Title: Urine metabolites of male Swiss Webster mice mono-colonized with Anaerostipes sp.

Germ-free male Swiss Webster mice were given a single gut bacterium, an Anaerostipes strain, by oral gavage. Urine was collected nine days later. Anaerostipes is a Lachnospiraceae genus of butyrate-producing anaerobes. Metabolites were measured by reversed-phase LC-MS in positive mode and identified against a library of authentic standards.

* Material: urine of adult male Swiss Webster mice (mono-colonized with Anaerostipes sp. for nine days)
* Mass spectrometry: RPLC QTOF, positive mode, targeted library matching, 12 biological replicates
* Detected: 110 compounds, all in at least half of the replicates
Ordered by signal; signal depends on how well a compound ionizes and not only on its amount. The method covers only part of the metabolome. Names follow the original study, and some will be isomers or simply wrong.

* Isovalerylglycine
* Creatine
* Creatinine
* Choline
* Hexanoylglycine
* Leucine or Norleucine [seen in 7 of 12]
* Trigonelline
* Pipecolic acid [seen in 7 of 12]
* Allantoin
* 4-Guanidinobutanoic acid [seen in 7 of 12]
* Carnitine
* Guanidinoacetic acid
* Pantothenic acid
* Urocanic acid [seen in 7 of 12]
* Pyroglutamic acid
* Nicotinamide
* Hippuric acid
* Phenylalanine
* N6,N6,N6-Trimethyllysine
* Acetylcholine [seen in 7 of 12]
* N-Acetylglutamine
* Allo-isoleucine or Isoleucine
* Glutamine
* 5-Aminopentanoic acid or Valine [seen in 7 of 12]
* N-Acetyllysine
* Spermidine
* 2-Methylhippuric acid
* 4-Acetamidobutanoic acid
* Adenosine
* Imidazoleacetic acid [seen in 7 of 12]
* Homocitrulline
* N-Butyrylglycine [seen in 7 of 12]
* Tyrosine
* N-Methyltryptamine [seen in 7 of 12]
* Glycerophosphocholine
* 5-Hydroxytryptophan
* Aminobutyric acid [seen in 7 of 12]
* Tryptophan
* Asparagine
* Citric acid
* Homocysteine [seen in 7 of 12]
* Indolelactic acid
* 4-Pyridoxic acid
* Riboflavin
* Phenylacetic acid
* Alanine or Beta-Alanine or Sarcosine
* Cystine
* Cadaverine
* Hexose phosphate
* 1,6-Anhydroglucose
* 5-Hydroxymethyl-2-furancarboxylic acid
* N-Acetylglutamic acid
* Phosphocholine
* Acetylcarnitine [seen in 7 of 12]
* Cystathionine
* Glycerol 2-phosphate [seen in 7 of 12]
* Hydroxyadipic acid or 3-Hydroxy-3-methylglutaric acid [seen in 7 of 12]
* 3-Hydroxy-2-methyl-4-pyrone [seen in 7 of 12]
* 1-Aminocyclopropane-1-carboxylic acid
* 5-Methoxyindole-3-acetic acid [seen in 7 of 12]
* 5,6-Dihydrothymine
* Serine
* Lysine
* N-Methylglutamic acid [seen in 7 of 12]
* 4-Hydroxyphenylglycine [seen in 7 of 12]
* Carnosine
* N-Acetyltyrosine [seen in 7 of 12]
* CAR 3:0 [seen in 7 of 12]
* Salicylhydroxamic acid [seen in 7 of 12]
* N-Acetylhexosamine [seen in 7 of 12]
* O-Acetylserine [seen in 7 of 12]
* Cytosine
* Syringic acid
* 2-Aminoadipic acid [seen in 7 of 12]
* 8-Hydroxyquinoline
* Ornithine
* 3-Hexenedioic acid [seen in 7 of 12]
* Cytidine [seen in 7 of 12]
* Uridine
* N-Acetylneuraminic acid [seen in 7 of 12]
* 4-Quinolinecarboxylic acid [seen in 7 of 12]
* 3-Methyladenine [seen in 7 of 12]
* cAMP
* Methylsuccinic acid [seen in 7 of 12]
* 3-Phenylpropionylglycine [seen in 7 of 12]
* Creatine phosphate [seen in 7 of 12]
* Xanthosine [seen in 7 of 12]
* N-Amidinoaspartic acid [seen in 7 of 12]
* Galactitol or Mannitol [seen in 7 of 12]
* Aconitic acid [seen in 7 of 12]
* 2-(4-Hydroxyphenyl)propionic acid [seen in 7 of 12]
* Adipic acid [seen in 7 of 12]
* Aspartic acid
* p-Coumaric acid [seen in 7 of 12]
* Gluconolactone or Gulonic acid gamma-lactone [seen in 7 of 12]
* Maltotriose or Raffinose [seen in 7 of 12]
* Guanosine [seen in 7 of 12]
* Quinic acid [seen in 7 of 12]
* 1,3-Diaminopropane [seen in 7 of 12]
* Cytidine 2',3'-cyclic monophosphate [seen in 7 of 12]
* S-Carboxymethylcysteine [seen in 7 of 12]
* Allantoic acid [seen in 7 of 12]
* 1,5-Anhydroglucitol [seen in 7 of 12]
* Spermine [seen in 7 of 12]
* 5-Hydroxylysine [seen in 7 of 12]
* cGMP [seen in 7 of 12]
* Glucosaminic acid [seen in 7 of 12]
* Nicotinamide mononucleotide [seen in 7 of 12]
* Bicine [seen in 7 of 12]
* Aminomalonic acid [seen in 7 of 12]

Creatine, creatinine, isovalerylglycine and choline rank highest. Hippuric acid, a glycine conjugate of microbially derived benzoate, is present but sits further down than these host metabolites. The 12 replicates come from at most eight mice, so some are repeat samples from the same animals.